**apobb.2, Apolipoprotein B-100 in Danio rerio**

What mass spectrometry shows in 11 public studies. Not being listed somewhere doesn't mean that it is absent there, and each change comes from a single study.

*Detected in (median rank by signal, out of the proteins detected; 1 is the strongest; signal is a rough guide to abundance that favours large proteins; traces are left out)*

  sperm; rank 53 of 4700 (1 study)
  atrium; rank 180 of 5300 (1 study)
  ventricle; rank 360 of 5000 (1 study)
  heart; rank 220 of 1200 (1 study)
  larval trunk; rank 690 of 5700 (1 study)
  eye; rank 430 of 1700 (2 studies, 360 to 500)
  heart atrium; rank 470 of 830 (1 study)
  testis; rank 560 of 1100 (1 study)
  embryo; rank 1800 of 7700 (1 study)
  gastrointestinal tract; rank 1100 of 1700 (1 study)
  liver; rank 2200 of 5200 (1 study)